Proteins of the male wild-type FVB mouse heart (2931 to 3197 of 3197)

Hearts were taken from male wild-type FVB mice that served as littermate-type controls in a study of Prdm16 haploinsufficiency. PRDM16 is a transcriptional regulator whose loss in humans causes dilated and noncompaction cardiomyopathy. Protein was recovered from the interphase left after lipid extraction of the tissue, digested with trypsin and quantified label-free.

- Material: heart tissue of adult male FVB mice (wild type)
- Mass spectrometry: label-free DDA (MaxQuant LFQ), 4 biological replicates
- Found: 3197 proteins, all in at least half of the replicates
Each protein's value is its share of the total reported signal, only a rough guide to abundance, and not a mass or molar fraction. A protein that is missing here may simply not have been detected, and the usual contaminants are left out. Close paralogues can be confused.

2931. Vps26b – Vacuolar protein sorting-associated protein 26B [Q8C0E2] [2.5 ppm, detected in 3 of 4]
2932. Itsn2 – Intersectin-2 [Q9Z0R6] [2.5 ppm]
2933. Ogfr – Opioid growth factor receptor [Q99PG2] [2.5 ppm, detected in 3 of 4]
2934. Spon1 – Spondin-1 [Q8VCC9] [2.5 ppm]
2935. Pkia – cAMP-dependent protein kinase inhibitor alpha [P63248] [2.5 ppm, detected in 3 of 4]
2936. Strn – Striatin [O55106] [2.5 ppm, detected in 3 of 4]
2937. Polr2a – DNA-directed RNA polymerase II subunit RPB1 [P08775] [2.5 ppm]
2938. Scn5a – Sodium channel protein type 5 subunit alpha [Q9JJV9] [2.5 ppm, detected in 3 of 4]
2939. Cpt1a – Carnitine O-palmitoyltransferase 1, liver isoform [P97742] [2.5 ppm]
2940. Apob – Apolipoprotein B-100 [E9Q414] [2.5 ppm]
2941. Aldh16a1 – Aldehyde dehydrogenase family 16 member A1 [Q571I9] [2.5 ppm]
2942. Sart1 – U4/U6.U5 tri-snRNP-associated protein 1 [Q9Z315] [2.5 ppm]
2943. Lipt1 – Lipoyl amidotransferase LIPT1, mitochondrial [Q8VCM4] [2.4 ppm]
2944. Cuedc1 – CUE domain-containing protein 1 [Q8R3V6] [2.4 ppm]
2945. Itgb2 – Integrin beta-2 [P11835] [2.4 ppm]
2946. Trappc8 – Trafficking protein particle complex 8 [A0A286YCX6] [2.4 ppm]
2947. Tbc1d9b – TBC1 domain family member 9B [Q5SVR0] [2.4 ppm]
2948. Ripor1 – Rho family-interacting cell polarization regulator 1 [Q68FE6] [2.4 ppm]
2949. Pi4k2a – Phosphatidylinositol 4-kinase type 2-alpha [Q2TBE6] [2.4 ppm]
2950. Poglut1 – Protein O-glucosyltransferase 1 [Q8BYB9] [2.4 ppm]
2951. Eif4e – Eukaryotic translation initiation factor 4E [P63073] [2.4 ppm, detected in 2 of 4]
2952. Kpna3 – Importin subunit alpha-4 [O35344] [2.4 ppm, detected in 2 of 4]
2953. Eif4e3 – Eukaryotic translation initiation factor 4E type 3 [Q9DBB5] [2.4 ppm, detected in 3 of 4]
2954. Gbp6 – Guanylate-binding protein 6 [A0A0G2JDV3] [2.4 ppm, detected in 2 of 4]
2955. Gclc – Glutamate--cysteine ligase catalytic subunit [P97494] [2.4 ppm]
2956. Ric8a – Chaperone Ric-8A [Q3TIR3] [2.4 ppm]
2957. Srsf11 – Serine and arginine-rich splicing factor 11 [Q3UIX4] [2.4 ppm, detected in 3 of 4]
2958. Tsc2 – Tuberin [Q61037] [2.4 ppm, detected in 3 of 4]
2959. Ddx42 – ATP-dependent RNA helicase DDX42 [Q810A7] [2.4 ppm, detected in 3 of 4]
2960. Ankrd17 – Ankyrin repeat domain-containing protein 17 [Q99NH0] [2.4 ppm, detected in 3 of 4]
2961. Ntmt1 – N-terminal Xaa-Pro-Lys N-methyltransferase 1 [Q8R2U4] [2.3 ppm]
2962. Tab1 – TGF-beta-activated kinase 1 and MAP3K7-binding protein 1 [Q8CF89] [2.3 ppm, detected in 3 of 4]
2963. Smpdl3a – Cyclic GMP-AMP phosphodiesterase SMPDL3A [P70158] [2.3 ppm]
2964. Gstt2 – Glutathione S-transferase theta-2 [Q61133] [2.3 ppm, detected in 3 of 4]
2965. Erlec1 – Endoplasmic reticulum lectin 1 [Q8VEH8] [2.3 ppm, detected in 3 of 4]
2966. Iah1 – Isoamyl acetate-hydrolyzing esterase 1 homolog [Q9DB29] [2.3 ppm]
2967. Retreg3 – Reticulophagy regulator 3 [Q9CQV4] [2.3 ppm]
2968. Trim63 – E3 ubiquitin-protein ligase TRIM63 [Q38HM4] [2.3 ppm]
2969. Qtrt1 – Queuine tRNA-ribosyltransferase catalytic subunit 1 [Q9JMA2] [2.3 ppm, detected in 3 of 4]
2970. Rmdn3 – Regulator of microtubule dynamics protein 3 [Q3UJU9] [2.3 ppm]
2971. Fadd – FAS-associated death domain protein [Q61160] [2.3 ppm]
2972. Pde5a – cGMP-specific 3',5'-cyclic phosphodiesterase [Q8CG03] [2.3 ppm, detected in 3 of 4]
2973. Dpp4 – Dipeptidyl peptidase 4 [P28843] [2.3 ppm, detected in 3 of 4]
2974. Csnk1a1 – Casein kinase I isoform alpha [Q8BK63] [2.3 ppm]
2975. Plcb4 – Phosphoinositide phospholipase C [V9GXQ9] [2.3 ppm]
2976. Agpat2 – 1-acyl-sn-glycerol-3-phosphate acyltransferase beta [Q8K3K7] [2.3 ppm, detected in 3 of 4]
2977. Gdpd1 – Lysophospholipase D GDPD1 [Q9CRY7] [2.3 ppm, detected in 3 of 4]
2978. Psmg1 – Proteasome assembly chaperone 1 [Q9JK23] [2.2 ppm, detected in 3 of 4]
2979. Arhgef2 – Rho guanine nucleotide exchange factor 2 [Q60875] [2.2 ppm, detected in 3 of 4]
2980. Hmgn5 – High mobility group nucleosome-binding domain-containing protein 5 [Q9JL35] [2.2 ppm, detected in 3 of 4]
2981. Arhgef6 – Rho guanine nucleotide exchange factor 6 [Q8K4I3] [2.2 ppm]
2982. TCAIM – T-cell activation inhibitor, mitochondrial [Q66JZ4] [2.2 ppm, detected in 3 of 4]
2983. Gar1 – H/ACA ribonucleoprotein complex subunit 1 [Q9CY66] [2.2 ppm, detected in 3 of 4]
2984. Lrg1 – Leucine-rich HEV glycoprotein [Q91XL1] [2.2 ppm]
2985. Exoc2 – Exocyst complex component 2 [Q9D4H1] [2.2 ppm]
2986. Ilkap – Integrin-linked kinase-associated serine/threonine phosphatase 2C [Q8R0F6] [2.2 ppm, detected in 3 of 4]
2987. Schip1/Iqcj-Schip1 – Schwannomin-interacting protein 1 [P0DPB4] [2.2 ppm, detected in 3 of 4]
2988. Smap1 – Stromal membrane-associated protein 1 [Q91VZ6] [2.2 ppm, detected in 3 of 4]
2989. Ptgs1 – Prostaglandin G/H synthase 1 [P22437] [2.2 ppm]
2990. Rap1gap2 – Rap1 GTPase-activating protein 2 [Q5SVL6] [2.2 ppm]
2991. Glb1 – Beta-galactosidase [P23780] [2.2 ppm]
2992. Yipf3 – Protein YIPF3 [Q3UDR8] [2.2 ppm]
2993. Exoc3 – Exocyst complex component 3 [Q6KAR6] [2.2 ppm, detected in 3 of 4]
2994. Cnpy4 – Protein canopy homolog 4 [Q8BQ47] [2.2 ppm]
2995. Rabgap1 – Rab GTPase-activating protein 1 [A2AWA9] [2.1 ppm, detected in 3 of 4]
2996. Mfge8 – Lactadherin [P21956] [2.1 ppm, detected in 2 of 4]
2997. Pacs1 – Phosphofurin acidic cluster sorting protein 1 [Q8K212] [2.1 ppm, detected in 3 of 4]
2998. Cep68 – Centrosomal protein of 68 kDa [Q8C0D9] [2.1 ppm]
2999. Abcc8 – ATP-binding cassette sub-family C member 8 [B2RUS7] [2.1 ppm, detected in 3 of 4]
3000. Celf1 – CUGBP Elav-like family member 1 [P28659] [2.1 ppm, detected in 2 of 4]
3001. Dnajc30 – DnaJ homolog subfamily C member 30, mitochondrial [P59041] [2.1 ppm, detected in 2 of 4]
3002. Mrpl52 – Large ribosomal subunit protein mL52 [Q9D0Y8] [2.1 ppm]
3003. Trp53i11 – Tumor protein p53-inducible protein 11 [Q4QQM4] [2.1 ppm]
3004. Gbf1 – Golgi-specific brefeldin A-resistance guanine nucleotide exchange factor 1 [Q6DFZ1] [2.1 ppm]
3005. Pds5b – Sister chromatid cohesion protein PDS5 homolog B [Q4VA53] [2.1 ppm, detected in 2 of 4]
3006. Aspscr1 – Tether containing UBX domain for GLUT4 [Q8VBT9] [2.1 ppm]
3007. Hikeshi – Protein Hikeshi [Q9DD02] [2.1 ppm]
3008. Nup133 – Nuclear pore complex protein Nup133 [Q8R0G9] [2.1 ppm]
3009. Igtp – Immunity-related GTPase family M protein 3 [Q9DCE9] [2 ppm, detected in 3 of 4]
3010. Q8C3W1 – Uncharacterized protein C1orf198 homolog [2 ppm, detected in 3 of 4]
3011. Reep1 – Receptor expression-enhancing protein 1 [Q8BGH4] [2 ppm]
3012. Ube2b/Ube2a – Ubiquitin-conjugating enzyme E2 B [P63147] [2 ppm]
3013. Inpp4a – Type I inositol 3,4-bisphosphate 4-phosphatase [Q3UEQ1] [2 ppm]
3014. Gcc2 – GRIP and coiled-coil domain-containing protein 2 [Q8CHG3] [2 ppm, detected in 2 of 4]
3015. Ablim3 – Actin-binding LIM protein 3 [Q69ZX8] [2 ppm, detected in 3 of 4]
3016. Atp6v1g1 – V-type proton ATPase subunit G 1 [Q9CR51] [2 ppm, detected in 2 of 4]
3017. Inpp4b – Type II inositol 3,4-bisphosphate 4-phosphatase [Q6P1Y8] [2 ppm, detected in 3 of 4]
3018. Zpr1 – Zinc finger protein ZPR1 [Q62384] [1.9 ppm]
3019. Nasp – Nuclear autoantigenic sperm protein [Q99MD9] [1.9 ppm]
3020. Nhlrc1 – E3 ubiquitin-protein ligase NHLRC1 [Q8BR37] [1.9 ppm, detected in 3 of 4]
3021. Mrm3 – rRNA methyltransferase 3, mitochondrial [Q5ND52] [1.9 ppm]
3022. Nudt19 – Acyl-coenzyme A diphosphatase NUDT19 [P11930] [1.9 ppm]
3023. Wasf2 – Actin-binding protein WASF2 [Q8BH43] [1.9 ppm]
3024. Fry – Protein furry homolog [E9Q8I9] [1.9 ppm, detected in 3 of 4]
3025. Ap1m1 – AP-1 complex subunit mu-1 [P35585] [1.9 ppm, detected in 3 of 4]
3026. Aktip – AKT-interacting protein [Q64362] [1.8 ppm]
3027. Ate1 – Arginyl-tRNA--protein transferase 1 [Q9Z2A5] [1.8 ppm]
3028. Fam98a – Protein FAM98A [Q3TJZ6] [1.8 ppm, detected in 3 of 4]
3029. Hexa – Beta-hexosaminidase subunit alpha [P29416] [1.8 ppm, detected in 3 of 4]
3030. Wdsub1 – WD repeat, SAM and U-box domain-containing protein 1 [Q9D0I6] [1.8 ppm]
3031. Dctn3 – Dynactin subunit 3 [Q9Z0Y1] [1.8 ppm, detected in 2 of 4]
3032. Pex3 – Peroxisomal biogenesis factor 3 [Q9QXY9] [1.8 ppm, detected in 3 of 4]
3033. Rexo2 – Oligoribonuclease, mitochondrial [Q9D8S4] [1.8 ppm]
3034. Edf1 – Endothelial differentiation-related factor 1 [Q9JMG1] [1.8 ppm, detected in 3 of 4]
3035. Sart3 – Spliceosome associated factor 3, U4/U6 recycling protein [Q9JLI8] [1.8 ppm, detected in 3 of 4]
3036. Pex1 – Peroxisomal ATPase PEX1 [Q5BL07] [1.8 ppm]
3037. Optn – Optineurin [Q8K3K8] [1.8 ppm]
3038. Rps6kb1 – Ribosomal protein S6 kinase beta-1 [Q8BSK8] [1.8 ppm, detected in 3 of 4]
3039. Relch – RAB11-binding protein RELCH [Q148V7] [1.8 ppm]
3040. Ikbkb – Inhibitor of nuclear factor kappa-B kinase subunit beta [O88351] [1.8 ppm]
3041. Osbpl6 – Oxysterol-binding protein-related protein 6 [Q8BXR9] [1.8 ppm]
3042. Washc1 – WASH complex subunit 1 [Q8VDD8] [1.7 ppm, detected in 3 of 4]
3043. Stk4 – Serine/threonine-protein kinase 4 [Q9JI11] [1.7 ppm, detected in 2 of 4]
3044. Col4a5 [F7CK55] [1.7 ppm, detected in 2 of 4]
3045. Usp24 – Ubiquitin carboxyl-terminal hydrolase 24 [B1AY13] [1.7 ppm, detected in 3 of 4]
3046. Cd74 – H-2 class II histocompatibility antigen gamma chain [P04441] [1.7 ppm, detected in 2 of 4]
3047. Bcas2 – Pre-mRNA-splicing factor SPF27 [Q9D287] [1.7 ppm, detected in 3 of 4]
3048. Mrps11 – Small ribosomal subunit protein uS11m [Q9DCA2] [1.7 ppm, detected in 3 of 4]
3049. Nsun2 – RNA cytosine C(5)-methyltransferase NSUN2 [Q1HFZ0] [1.7 ppm]
3050. Elmo1 – Engulfment and cell motility protein 1 [Q8BPU7] [1.7 ppm, detected in 3 of 4]
3051. Pnpla8 – Calcium-independent phospholipase A2-gamma [Q8K1N1] [1.7 ppm, detected in 2 of 4]
3052. Nes – Nestin [Q6P5H2] [1.7 ppm, detected in 3 of 4]
3053. Rgs6 – Regulator of G-protein signaling 6 [Q9Z2H2] [1.7 ppm]
3054. Alkbh3 – Alpha-ketoglutarate-dependent dioxygenase alkB homolog 3 [Q8K1E6] [1.7 ppm]
3055. Fxr2 – RNA-binding protein FXR2 [Q9WVR4] [1.6 ppm, detected in 2 of 4]
3056. Nup54 – Nuclear pore complex protein Nup54 [Q8BTS4] [1.6 ppm]
3057. Rap2c – Ras-related protein Rap-2c [Q8BU31] [1.6 ppm, detected in 2 of 4]
3058. Armc10 – Armadillo repeat-containing protein 10 [Q9D0L7] [1.6 ppm]
3059. Kmt2c – Histone-lysine N-methyltransferase 2C [Q8BRH4] [1.5 ppm, detected in 2 of 4]
3060. Mlec – Malectin [Q6ZQI3] [1.5 ppm, detected in 2 of 4]
3061. P01810 – Ig heavy chain V region J539 [1.5 ppm, detected in 3 of 4]
3062. Nfkb2 – Nuclear factor NF-kappa-B p100 subunit [Q9WTK5] [1.5 ppm]
3063. Vps16 – Vacuolar protein sorting-associated protein 16 homolog [Q920Q4] [1.5 ppm, detected in 3 of 4]
3064. Abr – Active breakpoint cluster region-related protein [Q5SSL4] [1.5 ppm, detected in 3 of 4]
3065. Engase – Cytosolic endo-beta-N-acetylglucosaminidase [Q8BX80] [1.5 ppm]
3066. Atp8a1 – Phospholipid-transporting ATPase IA [P70704] [1.5 ppm]
3067. Dok7 – Protein Dok-7 [Q18PE0] [1.5 ppm, detected in 3 of 4]
3068. Hist1h2ap/Hist1h2ao/Hist1h2an/… – Histone H2A type 1-P [C0HKE9] [1.5 ppm, detected in 3 of 4]
3069. Mark2 – Serine/threonine-protein kinase MARK2 [Q05512] [1.5 ppm, detected in 2 of 4]
3070. Cfd – Complement factor D [P03953] [1.5 ppm, detected in 2 of 4]
3071. Kalrn – Kalirin [A2CG49] [1.5 ppm, detected in 2 of 4]
3072. Myof – Myoferlin [Q69ZN7] [1.5 ppm]
3073. Rbm17 – Splicing factor 45 [Q8JZX4] [1.5 ppm, detected in 2 of 4]
3074. Nos3 – Nitric oxide synthase 3 [P70313] [1.4 ppm, detected in 3 of 4]
3075. Nmi – N-myc-interactor [O35309] [1.4 ppm, detected in 2 of 4]
3076. Ralgapa1 – Ral GTPase-activating protein subunit alpha-1 [Q6GYP7] [1.4 ppm]
3077. Rad23a – UV excision repair protein RAD23 homolog A [P54726] [1.4 ppm, detected in 2 of 4]
3078. Cbr3 – Carbonyl reductase [NADPH] 3 [Q8K354] [1.4 ppm, detected in 3 of 4]
3079. Ppp2r3a – Protein phosphatase 2, regulatory subunit B'', alpha [G3X9E8] [1.4 ppm, detected in 2 of 4]
3080. Sec24d – SEC24 homolog D, COPII coat complex component [Q6NXL1] [1.4 ppm]
3081. Pf4 – Platelet factor 4 [Q9Z126] [1.4 ppm, detected in 3 of 4]
3082. Syne2 – Nesprin-2 [Q6ZWQ0] [1.4 ppm, detected in 3 of 4]
3083. Nck1 – SH2/SH3 adapter protein Nck1 [Q99M51] [1.4 ppm, detected in 3 of 4]
3084. Nppa – Natriuretic peptides A [P05125] [1.4 ppm, detected in 2 of 4]
3085. Csk – Tyrosine-protein kinase CSK [P41241] [1.4 ppm, detected in 2 of 4]
3086. Tcof1 – Treacle protein [O08784] [1.4 ppm, detected in 2 of 4]
3087. Hddc2 – 5'-deoxynucleotidase HDDC2 [Q3SXD3] [1.3 ppm, detected in 3 of 4]
3088. Ppfia1 – Ppfia1 protein [B2RXW8] [1.3 ppm, detected in 2 of 4]
3089. Drg2 – Developmentally-regulated GTP-binding protein 2 [Q9QXB9] [1.3 ppm]
3090. Pnn – Pinin [O35691] [1.3 ppm]
3091. Samd4a – Protein Smaug homolog 1 [Q8CBY1] [1.3 ppm, detected in 3 of 4]
3092. Slc44a1 – Choline transporter-like protein 1 [Q6X893] [1.3 ppm, detected in 2 of 4]
3093. Qsox1 – Sulfhydryl oxidase 1 [Q8BND5] [1.3 ppm]
3094. Fhod1 – FH1/FH2 domain-containing protein 1 [Q6P9Q4] [1.3 ppm, detected in 2 of 4]
3095. Arfip1 – Arfaptin-1 [G5E8V9] [1.3 ppm, detected in 2 of 4]
3096. Pde4a – 3',5'-cyclic-AMP phosphodiesterase 4A [O89084] [1.3 ppm, detected in 3 of 4]
3097. Phactr4/Phactr1 – Phosphatase and actin regulator 4 [Q501J7] [1.2 ppm, detected in 2 of 4]
3098. Cebpzos – Protein CEBPZOS [Q8BTE5] [1.2 ppm, detected in 3 of 4]
3099. Gab1 – GRB2-associated-binding protein 1 [Q9QYY0] [1.2 ppm, detected in 2 of 4]
3100. Lemd2 – LEM domain-containing protein 2 [Q6DVA0] [1.2 ppm, detected in 2 of 4]
3101. Tnrc6b – Trinucleotide repeat-containing gene 6B protein [Q8BKI2] [1.2 ppm, detected in 3 of 4]
3102. Arpin – Arpin [Q9D0A3] [1.2 ppm, detected in 2 of 4]
3103. Cnot1 – CCR4-NOT transcription complex subunit 1 [Q6ZQ08] [1.2 ppm, detected in 2 of 4]
3104. Rabep2 – Rab GTPase-binding effector protein 2 [Q91WG2] [1.2 ppm, detected in 3 of 4]
3105. Crybg3 – Beta-gamma crystallin domain containing 3 [A0A338P6N4] [1.2 ppm, detected in 2 of 4]
3106. Vps13d – Vacuolar protein sorting 13D [B1ART1] [1.2 ppm, detected in 2 of 4]
3107. Slc12a4 – Solute carrier family 12 member 4 [Q9JIS8] [1.2 ppm, detected in 2 of 4]
3108. Hddc3 – Guanosine-3',5'-bis(diphosphate) 3'-pyrophosphohydrolase MESH1 [Q9D114] [1.2 ppm, detected in 2 of 4]
3109. Trim47 – E3 ubiquitin-protein ligase TRIM47 [Q8C0E3] [1.2 ppm, detected in 2 of 4]
3110. Tcerg1 – Transcription elongation regulator 1 [Q8CGF7] [1.2 ppm]
3111. Ndc1 – Nucleoporin NDC1 [Q8VCB1] [1.2 ppm]
3112. Akr1c14 – 3-alpha-hydroxysteroid dehydrogenase type 1 [Q91WT7] [1.1 ppm, detected in 2 of 4]
3113. Coro7 – Coronin-7 [Q9D2V7] [1.1 ppm, detected in 3 of 4]
3114. Galk1 – Galactokinase [Q9R0N0] [1.1 ppm, detected in 2 of 4]
3115. Me2 – NAD-dependent malic enzyme, mitochondrial [Q99KE1] [1.1 ppm, detected in 3 of 4]
3116. Mindy2 – Ubiquitin carboxyl-terminal hydrolase MINDY-2 [Q6PDI6] [1.1 ppm, detected in 3 of 4]
3117. Lmf1 – Lipase maturation factor 1 [Q3U3R4] [1.1 ppm, detected in 3 of 4]
3118. Rbp1 – Retinol-binding protein 1 [Q00915] [1.1 ppm, detected in 3 of 4]
3119. Nefm – Neurofilament medium polypeptide [P08553] [1.1 ppm, detected in 2 of 4]
3120. Fbxo30 – F-box only protein 30 [Q8BJL1] [1.1 ppm, detected in 2 of 4]
3121. App – Amyloid-beta precursor protein [P12023] [1.1 ppm, detected in 2 of 4]
3122. Plekho2 – Pleckstrin homology domain-containing family O member 2 [Q8K124] [1.1 ppm, detected in 2 of 4]
3123. Gigyf2 – GRB10-interacting GYF protein 2 [Q6Y7W8] [1 ppm, detected in 2 of 4]
3124. Igfbp7 – Insulin-like growth factor-binding protein 7 [Q61581] [1 ppm]
3125. Tspan9 – Tetraspanin-9 [Q8BJU2] [1 ppm, detected in 2 of 4]
3126. Kcnq1 – Potassium voltage-gated channel subfamily KQT member 1 [P97414] [1 ppm, detected in 2 of 4]
3127. A1bg – Alpha-1B-glycoprotein [Q19LI2] [1 ppm, detected in 2 of 4]
3128. Cav2 – Caveolin-2 [Q9WVC3] [1 ppm, detected in 2 of 4]
3129. Plcb1 – 1-phosphatidylinositol 4,5-bisphosphate phosphodiesterase beta-1 [Q9Z1B3] [1 ppm, detected in 3 of 4]
3130. Aarsd1 – Alanyl-tRNA editing protein Aarsd1 [Q3THG9] [1 ppm, detected in 2 of 4]
3131. Myh8 – Myosin-8 [P13542] [1 ppm, detected in 2 of 4]
3132. Ppdpf – Pancreatic progenitor cell differentiation and proliferation factor [Q9CR37] [0.97 ppm, detected in 2 of 4]
3133. Mapk12 – Mitogen-activated protein kinase 12 [O08911] [0.97 ppm]
3134. Elac2 – Zinc phosphodiesterase ELAC protein 2 [Q80Y81] [0.96 ppm, detected in 3 of 4]
3135. Rilpl1 – RILP-like protein 1 [Q9JJC6] [0.96 ppm, detected in 2 of 4]
3136. Elp1 – Elongator complex protein 1 [Q7TT37] [0.95 ppm, detected in 3 of 4]
3137. Ppp2r5c – Serine/threonine-protein phosphatase 2A 56 kDa regulatory subunit gamma isoform [Q60996] [0.94 ppm, detected in 2 of 4]
3138. Galnt2 – Polypeptide N-acetylgalactosaminyltransferase 2 [Q6PB93] [0.94 ppm, detected in 3 of 4]
3139. 2310061I04Rik – RIKEN cDNA 2310061I04 gene [B8JJ66] [0.93 ppm, detected in 2 of 4]
3140. Nup98 – Nuclear pore complex protein Nup98-Nup96 [Q6PFD9] [0.9 ppm, detected in 2 of 4]
3141. Raly – RNA-binding protein Raly [Q64012] [0.88 ppm, detected in 2 of 4]
3142. Lgalsl – Galectin-related protein [Q8VED9] [0.87 ppm, detected in 3 of 4]
3143. Sphk2 – Sphingosine kinase 2 [Q9JIA7] [0.87 ppm, detected in 3 of 4]
3144. Zfyve16 – Zinc finger FYVE domain-containing protein 16 [Q80U44] [0.86 ppm, detected in 3 of 4]
3145. Arap1 – Arf-GAP with Rho-GAP domain, ANK repeat and PH domain-containing protein 1 [Q4LDD4] [0.84 ppm, detected in 2 of 4]
3146. Parp9 – Protein mono-ADP-ribosyltransferase PARP9 [Q8CAS9] [0.84 ppm, detected in 2 of 4]
3147. Chmp3 – Charged multivesicular body protein 3 [Q9CQ10] [0.83 ppm, detected in 2 of 4]
3148. Cherp – Calcium homeostasis endoplasmic reticulum protein [Q8CGZ0] [0.82 ppm, detected in 3 of 4]
3149. Rap2a – Ras-related protein Rap-2a [Q80ZJ1] [0.81 ppm, detected in 3 of 4]
3150. Tspan14 – Tetraspanin-14 [Q8QZY6] [0.8 ppm, detected in 2 of 4]
3151. Son – Protein SON [Q9QX47] [0.79 ppm, detected in 2 of 4]
3152. Nefl – Neurofilament light polypeptide [P08551] [0.79 ppm, detected in 2 of 4]
3153. Icam1 – Intercellular adhesion molecule 1 [P13597] [0.76 ppm, detected in 3 of 4]
3154. Uba7 – Ubiquitin-like modifier-activating enzyme 7 [Q9DBK7] [0.76 ppm, detected in 2 of 4]
3155. Gbp7 – Guanylate-binding protein 7 [Q91Z40] [0.75 ppm]
3156. Plekhf1 – Pleckstrin homology domain-containing family F member 1 [Q3TB82] [0.74 ppm, detected in 2 of 4]
3157. Ehbp1 – EH domain-binding protein 1 [Q69ZW3] [0.73 ppm, detected in 2 of 4]
3158. Skap2 – Src kinase-associated phosphoprotein 2 [Q3UND0] [0.7 ppm]
3159. Ptbp2 – Polypyrimidine tract-binding protein 2 [Q91Z31] [0.69 ppm, detected in 2 of 4]
3160. U2surp – U2 snRNP-associated SURP motif-containing protein [Q6NV83] [0.67 ppm, detected in 2 of 4]
3161. Ncbp2as2 – Ncbp2 antisense 2 (head to head) [A0A0J9YTR2] [0.67 ppm, detected in 2 of 4]
3162. Oxa1l – Mitochondrial inner membrane protein OXA1L [Q8BGA9] [0.66 ppm, detected in 2 of 4]
3163. Stt3b – Dolichyl-diphosphooligosaccharide--protein glycosyltransferase subunit STT3B [Q3TDQ1] [0.66 ppm, detected in 2 of 4]
3164. Plekha5 – Pleckstrin homology domain containing, family A member 5 [E9Q6H8] [0.65 ppm, detected in 2 of 4]
3165. Galnt1 – Polypeptide N-acetylgalactosaminyltransferase 1 [O08912] [0.65 ppm, detected in 2 of 4]
3166. Eif2b4 – Translation initiation factor eIF2B subunit delta [Q61749] [0.65 ppm, detected in 2 of 4]
3167. Pip4p2 – Type 2 phosphatidylinositol 4,5-bisphosphate 4-phosphatase [Q9CZX7] [0.63 ppm, detected in 2 of 4]
3168. Snx15 – Sorting nexin-15 [Q91WE1] [0.62 ppm, detected in 2 of 4]
3169. Htatsf1 – 17S U2 SnRNP complex component HTATSF1 [Q8BGC0] [0.62 ppm]
3170. Nrbp1 – Nuclear receptor-binding protein [Q99J45] [0.61 ppm, detected in 2 of 4]
3171. Stx4 – Syntaxin-4 [P70452] [0.6 ppm, detected in 2 of 4]
3172. Ube2f – NEDD8-conjugating enzyme UBE2F [Q9CY34] [0.59 ppm, detected in 2 of 4]
3173. Srpk2 – SRSF protein kinase 2 [O54781] [0.57 ppm, detected in 2 of 4]
3174. Pde3a – cGMP-inhibited 3',5'-cyclic phosphodiesterase 3A [Q9Z0X4] [0.55 ppm, detected in 2 of 4]
3175. Cog3 – Conserved oligomeric Golgi complex subunit 3 [E9QL65] [0.54 ppm, detected in 2 of 4]
3176. Sh3bgrl3 – SH3 domain-binding glutamic acid-rich-like protein 3 [Q91VW3] [0.52 ppm, detected in 3 of 4]
3177. Ubr1 – E3 ubiquitin-protein ligase UBR1 [O70481] [0.52 ppm, detected in 2 of 4]
3178. Agt – Angiotensinogen [P11859] [0.51 ppm, detected in 2 of 4]
3179. Alg2 – Alpha-1,3/1,6-mannosyltransferase ALG2 [Q9DBE8] [0.5 ppm, detected in 2 of 4]
3180. Itga2b – Integrin alpha-IIb [Q9QUM0] [0.5 ppm]
3181. Cars1 – Cysteine--tRNA ligase, cytoplasmic [Q9ER72] [0.49 ppm, detected in 2 of 4]
3182. Gm12185 – Predicted gene 12185 [Q5NCB2] [0.49 ppm, detected in 2 of 4]
3183. Prkcd – Protein kinase C delta type [P28867] [0.49 ppm, detected in 2 of 4]
3184. Pkn2 – Serine/threonine-protein kinase N2 [Q8BWW9] [0.46 ppm, detected in 2 of 4]
3185. Ctsa – Lysosomal protective protein [P16675] [0.43 ppm, detected in 3 of 4]
3186. Mpp7 – MAGUK p55 subfamily member 7 [Q8BVD5] [0.42 ppm, detected in 2 of 4]
3187. Inf2 – Inverted formin-2 [Q0GNC1] [0.41 ppm, detected in 2 of 4]
3188. Itgb3 – Integrin beta-3 [O54890] [0.4 ppm, detected in 3 of 4]
3189. Fryl – FRY like transcription coactivator [F8VQ05] [0.4 ppm, detected in 2 of 4]
3190. Jak1 – Tyrosine-protein kinase JAK1 [P52332] [0.39 ppm, detected in 2 of 4]
3191. Stat5a – Signal transducer and activator of transcription 5A [P42230] [0.36 ppm, detected in 2 of 4]
3192. Micu2 – Calcium uptake protein 2, mitochondrial [Q8CD10] [0.34 ppm, detected in 2 of 4]
3193. Gbp5 – Guanylate-binding protein 5 [Q8CFB4] [0.34 ppm, detected in 2 of 4]
3194. Cpne2 – Copine-2 [P59108] [0.33 ppm, detected in 2 of 4]
3195. Bin2 – Bridging integrator 2 [D3Z6Q9] [0.3 ppm, detected in 3 of 4]
3196. Prkar2b – cAMP-dependent protein kinase type II-beta regulatory subunit [P31324] [0.29 ppm, detected in 2 of 4]
3197. Srgap2 – SLIT-ROBO Rho GTPase-activating protein 2 [Q91Z67] [0.06 ppm, detected in 2 of 4]